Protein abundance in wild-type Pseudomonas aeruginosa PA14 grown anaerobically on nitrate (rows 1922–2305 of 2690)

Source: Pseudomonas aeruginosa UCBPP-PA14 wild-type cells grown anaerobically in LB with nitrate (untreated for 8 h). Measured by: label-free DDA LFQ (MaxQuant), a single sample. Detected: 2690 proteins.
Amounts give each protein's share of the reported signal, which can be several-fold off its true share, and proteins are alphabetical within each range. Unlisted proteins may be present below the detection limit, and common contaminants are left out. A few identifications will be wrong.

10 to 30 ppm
Gene	Protein
aat	Leucyl/phenylalanyl-tRNA--protein transferase
aguB	N-carbamoylputrescine amidohydrolase
ampE	Transmembrane protein
anmK	Anhydro-N-acetylmuramic acid kinase
aotM	Arginine/ornithine transport protein AotM
aprD	Alkaline protease secretion protein AprD
argR	Transcriptional regulator ArgR
arnT	Undecaprenyl phosphate-alpha-4-amino-4-deoxy-L-arabinose arabinosyl transferase
betI	HTH-type transcriptional regulator BetI
birA	Bifunctional ligase/repressor BirA
braG	High-affinity branched-chain amino acid transport ATP-binding protein
cinA	Putative competence-damaged protein
clsA	Cardiolipin synthase A
cobJ	Precorrin-3 methylase CobJ
cobL	Precorrin-6y-dependent methyltransferase CobL
cpxR	Putative transcriptional regulator in 2-component system
cumA	Putative multicopper oxidase
cyaA	Adenylate cyclase
czcD	Putative cation efflux system protein
dinG	ATP-dependent DNA helicase DinG
dppD	Di/tripeptide transport ATP-binding protein DppD
dxr	1-deoxy-D-xylulose 5-phosphate reductoisomerase
epd	D-erythrose 4-phosphate dehydrogenase
erfK	Putative ErfK/YbiS/YcfS/YnhG family protein
exsA	Transcriptional regulator ExsA
fadH1	2,4-dienoyl-CoA reductase FadH1
fahA	Fumarylacetoacetase
fdnI	Nitrate-inducible formate dehydrogenase, gamma subunit
fimU	Type 4 fimbrial biogenesis protein FimU
fixR	Putative short-chain alcohol dehydrogenase
fkbP-1	Peptidyl-prolyl cis-trans isomerase
fklB	Peptidyl-prolyl cis-trans isomerase
fliH	Probable flagellar assembly protein
fliI	Flagellum-specific ATP synthase FliI
folA	Dihydrofolate reductase
folB	7,8-dihydroneopterin aldolase
gdhA	Glutamate dehydrogenase
glpT	Glycerol-3-phosphate transporter
gltD	Glutamate synthase small chain
hcnC	Hydrogen cyanide synthase HcnC
hexR	Putative transcriptional regulator, RpiR family
hitA	Ferric iron-binding periplasmic protein HitA
holB	DNA polymerase III subunit delta
hslO	33 kDa chaperonin
htrB	Lipid A biosynthesis lauroyltransferase
hutG	N-formylglutamate amidohydrolase
ispD	2-C-methyl-D-erythritol 4-phosphate cytidylyltransferase
ispE	4-diphosphocytidyl-2-C-methyl-D-erythritol kinase
katB	Catalase
kptA	Probable RNA 2'-phosphotransferase
lap	Aminopeptidase
ldhA	D-lactate dehydrogenase (Fermentative)
lemA	Histidine kinase
lexA	LexA repressor
lgt	Phosphatidylglycerol--prolipoprotein diacylglyceryl transferase
lipA	Lipoyl synthase
lldP	L-lactate permease
lpxO1	Lipopolysaccharide biosynthetic protein LpxO1
lysP	APC family lysine-specific permease
maf-1	7-methyl-GTP pyrophosphatase
malQ	4-alpha-glucanotransferase
mazG	Uncharacterized protein
merR	Mercuric resistance operon regulatory protein
metXS	Homoserine O-succinyltransferase
miaE	Putative tRNA-(Ms(2)io(6)a)-hydroxylase
modC	Molybdenum transport protein ModC
motB	Chemotaxis protein MotB
motY	Putative outer membrane protein, OmpA family
mraZ	Transcriptional regulator MraZ
mtr	Tryptophan-specific transport protein
nagF	Phosphoenolpyruvate--protein phosphotransferase
narJ	Respiratory nitrate reductase delta chain
nemO	Heme oxygenase
nirG	Siroheme decarboxylase
nlpD	Putative lipoprotein NlpD
nqrB	Na(+)-translocating NADH-quinone reductase subunit B
opmB	Putative outer membrane protein
opmD	Outer membrane protein
PA14_00070	D,D-heptose 1,7-bisphosphate phosphatase
PA14_00160	Putative tetratricopeptide repeat domain
PA14_00650	Cupin domain-containing protein
PA14_00925	OmpA-like domain-containing protein
PA14_01040	Putative secretion protein
PA14_01150	DUF1795 domain-containing protein
PA14_01440	2-hydroxychromene-2-carboxylate isomerase
PA14_01500	Putative transcriptional regulator
PA14_02020	Putative outer membrane porin
PA14_02090	Putative transcriptional regulator, TetR family
PA14_02290	Putative transcriptional regulator, LysR family
PA14_02750	Putative transcriptional regulator
PA14_03010	Putative transcriptional regulator, TetR family
PA14_03090	Putative CBS domain
PA14_03190	DUF2875 domain-containing protein
PA14_03730	Putative fatty acid desaturase
PA14_03980	Putative penicillin amidase
PA14_04290	Putative integral membrane protein
PA14_04640	Putative SAM-dependent methyltransferase
PA14_05400	Probable methylesterase
PA14_05600	Bifunctional (P)ppGpp synthetase/guanosine-3',5'-bis(Diphosphate) 3'-pyrophosphohydrolase
PA14_06010	DUF2780 domain-containing protein
PA14_06120	Putative glutathione S-transferase
PA14_06460	Putative hydrolase
PA14_06480	Putative hydrolase
PA14_06620	Putative acyl-CoA dehydrogenase
PA14_07300	Uncharacterized protein
PA14_09610	Lactamase_B domain-containing protein
PA14_09660	Putative AMP-binding enzyme
PA14_09680	Histidine kinase
PA14_10190	Putative transcriptional regulator
PA14_11960	acidPPc domain-containing protein
PA14_12740	DUF2076 domain-containing protein
PA14_12850	Probable acetyltransferase
PA14_13950	Uncharacterized protein
PA14_14140	Glutathione S-transferase family protein
PA14_14330	Probable chaperone
PA14_15000	Uncharacterized protein
PA14_15120	Putative membrane or periplasmic protein
PA14_15830	Putative transcriptional regulator, GntR family
PA14_16130	Putative carnitine dehydratase
PA14_16200	PLDc_2 domain-containing protein
PA14_16550	Putative transcriptional regulator, TetR family
PA14_16600	Putative hydrolase, alpha/beta family
PA14_16800	Putative efflux transmembrane protein
PA14_16830	DUF4197 domain-containing protein
PA14_16890	Putative auxiliary component of ABC transporter
PA14_18060	Putative cytochrome B561
PA14_18080	Putative transcriptional regulator, TetR family
PA14_18600	Putative ABC transporter, ATP-binding protein
PA14_19030	DUF4349 domain-containing protein
PA14_20820	Putative two-component response regulator
PA14_20860	Putative Tfp pilus assembly protein FimV
PA14_21190	cyclic-guanylate-specific phosphodiesterase
PA14_21320	Putative lysophospholipase
PA14_21510	3-isopropylmalate dehydratase
PA14_22060	Putative patatin family protein
PA14_22270	Possible recombinase
PA14_22870	Uncharacterized protein
PA14_23050	Putative glucose-6-phosphate 1-epimerase
PA14_23240	Putative hydrolase
PA14_23730	Putative transcriptional regulator lysR family
PA14_23950	Putative short-chain dehydrogenase
PA14_24260	DUF2797 domain-containing protein
PA14_24840	Putative transcriptional regulator
PA14_24960	Putative glycerol kinase
PA14_25130	PasA protein
PA14_25810	Putative oxidase
PA14_25820	Putative lipoprotein
PA14_25830	DUF1285 domain-containing protein
PA14_25990	Putative mMagnesium chelatase, subunit ChlI
PA14_26330	Putative transcriptional regulator, AraC family
PA14_26340	Putative membrane protein
PA14_26485	Probable oxidoreductase
PA14_26700	Putative acyl-CoA dehydrogenase
PA14_27140	Putative ABC transporter, permease protein
PA14_27230	Putative transcriptional regulator, MarR family
PA14_27550	Histidine kinase
PA14_27710	Dehydrogenase
PA14_28560	TNase-like domain-containing protein
PA14_29150	CENP-V/GFA domain-containing protein
PA14_29240	Putative hydrolase
PA14_29820	Putative exported protein
PA14_30090	Putative acyltransferase
PA14_31010	Putative cation efflux system protein
PA14_31660	Putative acetyltransferase
PA14_31840	Putative protease
PA14_34930	Putative phycobiliprotein
PA14_35890	Putative aminotransferase
PA14_36190	Lipoprotein
PA14_36490	DUF2892 domain-containing protein
PA14_36520	Hemerythrin domain-containing protein
PA14_36870	Putative short-chain dehydrogenase
PA14_36980	Putative outer membrane protein
PA14_37130	Fatty acid hydroxylase domain-containing protein
PA14_37340	Glyoxylate carboligase
PA14_38580	Putative H+/gluconate symporter
PA14_39110	Lipoprotein
PA14_39410	Putative acetyltransferase
PA14_39520	Putative hydroxylase large subunit
PA14_39530	Putative hydroxylase molybdopterin-containing subunit
PA14_39790	Uncharacterized protein
PA14_40080	Uncharacterized protein
PA14_40110	Secreted protein
PA14_40180	Putative oxidoreductase subunit
PA14_40280	Peptidase
PA14_40440	Putative transcriptional regulator, LysR family
PA14_40560	DUF3509 domain-containing protein
PA14_41150	Putative permease of ABC transporter
PA14_42150	Alpha-E domain-containing protein
PA14_42160	Circularly permuted ATP-grasp type 2 domain-containing protein
PA14_43240	Flavin_Reduct domain-containing protein
PA14_43300	Putative esterase
PA14_43520	DUF4892 domain-containing protein
PA14_43540	Putative hydrolase
PA14_43890	Putative thioesterase
PA14_44160	Putative ATP-NAD kinase
PA14_44980	Putative transcriptional regulator, TetR family
PA14_45170	Putative oxidoreductase
PA14_46240	Putative mechanosensitive ion channel family protein
PA14_46280	Uncharacterized protein
PA14_46440	Putative acetyltransferase
PA14_46990	Putative two-component response regulator
PA14_47240	Putative transcriptional regulator
PA14_47610	Putative transcriptional regulator
PA14_48020	Putative L-malate dehydrogenase
PA14_48710	DUF1857 family protein
PA14_49880	YfiR family protein
PA14_49990	Transcriptional regulator SutA RNAP-binding domain-containing protein
PA14_50030	S4 domain-containing protein
PA14_50310	Possible sugar nucleotidyltransferase
PA14_50320	phosphoserine phosphatase
PA14_50610	Probable short-chain dehydrogenase
PA14_51010	RES domain-containing protein
PA14_51080	Putative dioxygenase
PA14_51490	Nudix hydrolase domain-containing protein
PA14_52130	Chain-length determining protein
PA14_53150	Probable ATP-binding/permease fusion ABC transporter
PA14_54510	Probable two-component response regulator
PA14_54670	3-hydroxyisobutyrate dehydrogenase
PA14_54810	YkuD domain-containing protein
PA14_54940	Putative siderophore biosynthesis enzyme
PA14_56040	Putative deacetylase
PA14_56090	Transmembrane protein
PA14_56140	DUF4350 domain-containing protein
PA14_56200	Putative lipoprotein
PA14_56420	Putative membrane protein
PA14_56870	DUF1513 domain-containing protein
PA14_56890	Putative RND efflux transporter
PA14_58510	Putative transcriptional regulator, AsnC family
PA14_58690	DUF1631 domain-containing protein
PA14_60050	Putative plasmid stablization protein
PA14_60970	Cyclic diguanosine monophosphate-binding protein
PA14_61190	Putative hemolysin activation/secretion protein
PA14_61870	Dipeptidase
PA14_62670	Uncharacterized protein
PA14_63370	Putative glycine cleavage system H protein
PA14_63830	Putative N-hydroxyarylamine O-acetyltransferase
PA14_63880	Putative transcriptional regulator
PA14_64500	Putative transcriptional regulator
PA14_64900	Putative binding protein component of ABC transporter
PA14_65670	Putative esterase
PA14_66000	Putative oxidoreductase
PA14_66010	Putative oxidoreductase
PA14_66020	Metal ABC transporter ATPase
PA14_66800	GBBH-like_N domain-containing protein
PA14_66890	Polyhydroxyalkanoic acid system protein
PA14_67400	Putative ABC transporter, periplasmic substrate-binding protein
PA14_67470	DUF924 domain-containing protein
PA14_68060	Putative amino acid ABC transporter, ATP-binding protein
PA14_68230	Histidine kinase
PA14_68640	Zn_protease domain-containing protein
PA14_69330	Small-conductance mechanosensitive channel
PA14_69720	Putative hydrolase
PA14_69750	Putative transcriptional regulator
PA14_70590	Helicase
PA14_71690	Putative acetyltransferase, GNAT family
PA14_72230	Probable Na+/Pi symporter
PA14_72320	Putative spore maturation protein
PA14_72850	Putative glutamine synthetase
PA14_72930	Tim44 domain-containing protein
PA14_73120	Putative periplasmic transport protein
pbpA	Peptidoglycan D,D-transpeptidase MrdA
pcaB	3-carboxy-cis,cis-muconate cycloisomerase
pdxY	Pyridoxal kinase PdxY
pheC	Cyclohexadienyl dehydratase
phnA	Putative alkylphosphonate uptake protein
phnW	2-aminoethylphosphonate--pyruvate transaminase
phoB	Phosphate regulon transcriptional regulatory protein PhoB
phoR	Phosphate regulon sensor protein PhoR
phoU	Phosphate-specific transport system accessory protein PhoU
phuW	Cofac_haem_bdg domain-containing protein
pilD	Prepilin leader peptidase/N-methyltransferase
pilI	Type IV pili signal transduction protein PilI
pilX	Type 4 fimbrial biogenesis protein PilX
plsY	Glycerol-3-phosphate acyltransferase
potA	Spermidine/putrescine import ATP-binding protein PotA
poxB	Pyruvate dehydrogenase (Cytochrome)
prmA	Ribosomal protein L11 methyltransferase
psfA	Putative glutathione S-transferase
ptpS	6-carboxy-5,6,7,8-tetrahydropterin synthase
rbsR	Ribose operon repressor RbsR
rhlA	Rhamnosyltransferase chain A
ribA	GTP cyclohydrolase-2
rimK	Probable alpha-L-glutamate ligase
rimO	Ribosomal protein uS12 methylthiotransferase RimO
rlmD	23S rRNA (uracil(1939)-C(5))-methyltransferase RlmD
rlmH	Ribosomal RNA large subunit methyltransferase H
rmd	Oxidoreductase Rmd
rosB	Putative potassium efflux protein
rpe	Ribulose-phosphate 3-epimerase
rpoH	RNA polymerase sigma factor RpoH
rrmA	rRNA methyltransferase
sbcC	Putative exonuclease
sbp	Sulfate-binding protein
selB	Selenocysteine-specific elongation factor
sfsA	Sugar fermentation stimulation protein homolog
sigX	ECF sigma factor SigX
smtA	tRNA 5-carboxymethoxyuridine methyltransferase
spcU	SpcU
tam	Trans-aconitate 2-methyltransferase
trhO	tRNA uridine(34) hydroxylase
trmB	tRNA (guanine-N(7)-)-methyltransferase
trmH	tRNA (cytidine(34)-2-O)-methyltransferase
trpF	N-(5'-phosphoribosyl)anthranilate isomerase
tsaC	Threonylcarbamoyl-AMP synthase
tsaD	tRNA N6-adenosine threonylcarbamoyltransferase
tusA	Sulfur carrier protein TusA
uhpA	Putative two-component response regulator
wspD	CheW domain protein
xcpP	Secretion protein XcpP
xcpY	Type II secretion system protein L
xseA	Exodeoxyribonuclease 7 large subunit
yaeL	Zinc metalloprotease
yaiW	Putative outer membrane lipoprotein
ybaK	Cys-tRNA(Pro)/Cys-tRNA(Cys) deacylase
ycbL	Lactamase_B domain-containing protein
yeaZ	t(6)A37 threonylcarbamoyladenosine biosynthesis protein TsaB
yedI	Putative membrane protein
yfjG	Ribosome association toxin RatA
yhhF	Ribosomal RNA small subunit methyltransferase D
yhhJ	Putative permease of ABC transporter
yieF	Putative oxidoreductase
yjcE	Putative putative Na(+)/H(+) exchanger protein
yjeF	Bifunctional NAD(P)H-hydrate repair enzyme
yrkI	UPF0033 domain-containing protein

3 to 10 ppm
Gene	Protein
bglX	Periplasmic beta-glucosidase
creB	Two-component response regulator CreB
dapE	Succinyl-diaminopimelate desuccinylase
fdnH	Formate dehydrogenase iron-sulfur subunit
flgN	Putative export chaperone involved in flagellar synthesis
fliO	Flagellar protein
gpFII	Putative phage tail tube protein
holA	DNA polymerase III subunit delta
kup	Probable potassium transport system protein Kup
mmsB	3-hydroxyisobutyrate dehydrogenase
msrP	Protein-methionine-sulfoxide reductase catalytic subunit MsrP
PA14_01390	Putative Sco1/SenC family protein
PA14_02650	Putative malonate utilization transcriptional regulator
PA14_04660	Putative signal transduction histidine kinase
PA14_04780	Putative oxidoreductase, GMC family
PA14_05660	Putative transciptional regulator
PA14_05920	Putative membrane protein
PA14_11940	Lon N-terminal domain-containing protein
PA14_12840	Possible acetyltransferase, GNAT family
PA14_13650	Putative sugar phosphatase
PA14_14020	Putative ornithine cyclodeaminase
PA14_15860	Putative NUDIX hydrolase
PA14_16030	Putative sodium/hydrogen exchanger
PA14_19950	YebG family protein
PA14_21700	Histidine kinase
PA14_23810	Putative aspartate-semialdehyde dehydrogenase
PA14_24150	CN hydrolase domain-containing protein
PA14_24230	Metallophos domain-containing protein
PA14_24330	Putative export protein
PA14_24665	THUMP domain-containing protein
PA14_26390	Putative iron transport system substrate-binding protein
PA14_26590	Putative transcriptional regulator, GntR family
PA14_26780	DUF2897 family protein
PA14_28880	Uncharacterized protein
PA14_28960	3-dmu-9_3-mt domain-containing protein
PA14_29120	DUF748 domain-containing protein
PA14_30080	DUF7931 domain-containing protein
PA14_43650	Putative outer membrane receptor protein
PA14_44260	Putative oxidoreductase
PA14_45150	Putative transcriptional regulator
PA14_47010	Lipoprotein
PA14_49930	S1 motif domain-containing protein
PA14_50240	Flagellar protein FliT
PA14_51090	Probable short-chain dehydrogenase
PA14_51220	Probable glycosyl transferase
PA14_55810	Putative two-component response regulator
PA14_57070	DUF481 domain-containing protein
PA14_60560	DksA C4-type domain-containing protein
PA14_63470	Putative methyltransferase
PA14_67040	Putative amino acid ABC transporter, permease protein
PA14_67410	HutD family protein
queA	S-adenosylmethionine:tRNA ribosyltransferase-isomerase
queC	7-cyano-7-deazaguanine synthase
recN	DNA repair protein RecN
ruvA	Holliday junction branch migration complex subunit RuvA
slt	Putative soluble lytic transglycosylase
speH	S-adenosylmethionine decarboxylase proenzyme
tesB	TesB, acyl-CoA thioesterase II
waaA	3-deoxy-D-manno-octulosonic acid transferase
ycaL	Putative putative Zn-dependent protease with chaperone function